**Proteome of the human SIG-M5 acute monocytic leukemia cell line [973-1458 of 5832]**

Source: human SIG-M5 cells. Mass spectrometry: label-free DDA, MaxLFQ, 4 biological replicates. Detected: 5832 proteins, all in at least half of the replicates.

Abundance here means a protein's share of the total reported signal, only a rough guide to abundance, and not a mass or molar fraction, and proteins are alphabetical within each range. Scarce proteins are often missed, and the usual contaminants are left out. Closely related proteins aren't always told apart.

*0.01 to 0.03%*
- ABCB10
- ABHD10
- ABRACL
- ACACA
- ACAD9
- ACAT2
- ACOT7
- ACP1
- ACSL1
- ACSL4
- ACTL6A
- ACY1
- ADISSP
- ADNP
- ADRM1
- AHCTF1
- AIP
- AK3
- AKR1A1
- AKR7A2
- ALDH16A1
- ALDH1B1
- ALDH9A1
- ALDOC
- ANXA11
- ANXA4
- ANXA7
- AP1G1
- AP1M1
- AP2B1
- AP3B1
- AP3D1
- APMAP
- AQR
- ARFGAP2
- ARFGEF1
- ARGLU1
- ARHGAP4
- ARHGEF1
- ARHGEF6
- ASCC3
- ATG3
- ATP5ME
- ATP5MG
- ATP6V1C1
- ATP6V1E1
- B4DLN1 – Mitochondrial dicarboxylate carrier
- BAG6
- BAX
- BAZ1A
- BID
- BOLA2
- BOP1
- BPNT1
- BRD4
- BRIX1
- BTF3L4
- BTK
- BYSL
- CAB39
- CAPN1
- CAPNS1
- CAPZA2
- CASP1
- CBX5
- CCDC124
- CCDC47
- CD44
- CDC73
- CDK1
- CDK11B/CDK11A
- CDK12
- CDV3
- CEBPZ
- CELF2
- CENPF
- CEP170
- CHAMP1
- CHERP
- CHMP4B
- CHTOP
- CIAPIN1
- CLASP2
- CLIP1
- CLNS1A
- CLTB
- CMPK1
- CNN2
- CNP
- COLGALT1
- COMMD2
- COMT
- COPE
- COPS2
- COPS3
- COPS4
- CORO7
- COX17
- COX6B1
- COX6C
- CPSF1
- CPSF2
- CPSF7
- CPT1A
- CRYZ
- CSK
- CSNK2A1/CSNK2A3
- CSNK2B
- CSRP1
- CSTB
- CTBP1
- CUL1
- CUL3
- CWC27
- CYCS
- DAP3
- DAZAP1
- DCPS
- DCTPP1
- DDX19A
- DDX27
- DDX39A
- DDX47
- DDX54
- DIS3
- DLAT
- DLST
- DNAJB1
- DNAJB11
- DNM2
- DNPEP
- DNTTIP2
- DRG1
- DYNC1I2
- DYNC1LI1
- EBNA1BP2
- ECPAS
- EHD1
- EIF1AY
- EIF2B1
- EIF4E
- ELAC2
- ELMO1
- ELOA
- ELOC
- EMC1
- EMD
- ENSA
- EPB41L3
- ERLIN2
- ERO1A
- ETHE1
- EWSR1
- FAF2
- FAH
- FAM98B
- FERMT3
- FKBP8
- FMNL1
- FSCN1
- FTSJ3
- FUBP3
- GFPT1
- GGH
- GIGYF2
- GLG1
- GMFG
- GNB4
- GNG5
- GNL3
- GOLGA3
- GORASP2
- GOT1
- GPD2
- GPS1
- GRHPR
- GRSF1
- GRWD1
- GSS
- GSTK1
- GYS1
- H1-10
- H3-3A
- H3C1
- HDHD5
- HEBP2
- HLA-B
- HM13
- HMGN1
- IDE
- IGF2BP3
- IKBIP
- ILKAP
- IPO9
- ITGB1
- ITPA
- ITPR1
- KDM1A
- KDM3B
- KIF11
- KIF2A
- KPNA1
- KPNA4
- LIG1
- LRPAP1
- LRRC40
- LRRC47
- LUC7L3
- LYPLA2
- M6PR
- MACF1
- MAD1L1
- MADD
- MAGOHB/MAGOH
- MAN2C1
- MAP2K3
- MAPKAPK2
- MBNL1
- MCCC2
- MCMBP
- MDC1
- MEF2D
- MEMO1
- METAP1
- METAP2
- MIA3
- MLEC
- MMS19
- MOB1A
- MRE11
- MRPS22
- MRPS5
- MRPS9
- MRTO4
- MT2A/MT1G
- MTAP
- MTX1
- MYCBP2
- MYO1G
- NAA10
- NAMPT
- NANS
- NAPA
- NAPRT
- NAXE
- NCAPG
- NCAPH
- NCBP1
- NCKAP1L
- NDRG1
- NDUFA10
- NDUFA4
- NDUFA5
- NDUFA8
- NDUFA9
- NDUFB10
- NDUFS2
- NDUFS6
- NDUFS7
- NDUFV1
- NDUFV3
- NEK9
- NIFK
- NKRF
- NOC2L
- NOC4L
- NOL6
- NOMO2/NOMO3
- NOP14
- NPC2
- NPLOC4
- NRDC
- NUCB1
- NUCKS1
- NUDCD1
- NUDT5
- NUP107
- NUP133
- NUP153
- NUP214
- OCIAD1
- OGDH
- OGFOD2
- OGT
- OTUB1
- OXSR1
- P4HA1
- PAFAH1B1
- PAFAH1B3
- PCK2
- PCMT1
- PDCD4
- PDE12
- PFDN1
- PFDN2
- PFDN5
- PFDN6
- PFKM
- PGLS
- PGM1
- PHF5A
- PHPT1
- PLAA
- PLEK
- PLPBP
- PLRG1
- PMPCB
- POLD1
- POLR2B
- PPIF
- PPP1R12A
- PPP1R27
- PPP1R7
- PPP2R2A
- PPP5C
- PPP6R1
- PPP6R3
- PPT1
- PRAM1
- PRKAR1A
- PRPF3
- PRPF31
- PRPF4
- PSIP1
- PSMB3
- PSMB4
- PSMB5
- PSMB6
- PSMB8
- PSMD10
- PSMD14
- PSMD4
- PSMD5
- PSMD8
- PSMD9
- PTCD3
- PTPN11
- PUM3
- PUS1
- PWP2
- RAB14
- RAB2A
- RAB3GAP1
- RAB3GAP2
- RAB6A
- RAB8A
- RAE1
- RAP1GDS1
- RASGRP2
- RAVER1
- RB1
- RBM10
- RBM12
- RBM28
- RBM3
- RBM4
- RCSD1
- RECQL
- REEP5
- RIF1
- RNASEH2A
- RNASEH2B
- RO60
- RPA2
- RPL37A
- RPL38
- RPS27L
- RPS29
- RRP1
- RRP1B
- RRS1
- RSU1
- RUFY1
- SACM1L
- SAMM50
- SAP18
- SCAMP3
- SDF2L1
- SDHB
- SEC13
- SEC16A
- SEC23IP
- SEC61A1
- SEC63
- SEPTIN6
- SERPINB1
- SERPINB10
- SF3A2
- SF3B5
- SIRPA
- SLC16A3
- SLC25A1
- SLTM
- SMARCD2
- SMS
- SMU1
- SNRPA1
- SNRPB/SNRPN
- SNRPB2
- SNRPD3
- SNRPE
- SNW1
- SNX2
- SNX3
- SNX5
- SORD
- SRCAP
- SRI
- SRP54
- SRPRA
- SRRM1
- SRSF10
- SRSF5
- SSBP1
- STAT3
- STK26
- STK4
- STT3A
- STXBP2
- SUCLA2
- SUMO1
- SUN2
- SUPT5H
- SYMPK
- TARDBP
- TAX1BP1
- TBC1D5
- TBCB
- TBCE
- TBL1XR1
- TBL3
- TECR
- TFAM
- THOC3
- THOP1
- TIAL1
- TIMM13
- TIMM44
- TIPRL
- TM9SF2
- TMED2
- TMED9
- TMEM43
- TMOD3
- TMX1
- TNPO3
- TOMM20
- TOMM40
- TRIM25
- TSFM
- TTC1
- TTI1
- TXLNA
- TYMS
- UBE2D3/UBE2D2
- UBE2K
- UBQLN1
- UBQLN4
- UBXN1
- UCHL3
- UFL1
- UHRF1
- UNC13D
- UQCRB
- UQCRQ
- USO1
- USP10
- USP15
- UTP14A
- UTP20
- VASP
- VAT1
- VPS13C
- VPS29
- VPS4B
- WBP11
- WDR36
- WDR82
- XPO7
- XPOT
- YLPM1
- YY1
- ZFR
- ZMPSTE24
- ZNF638
- ZRANB2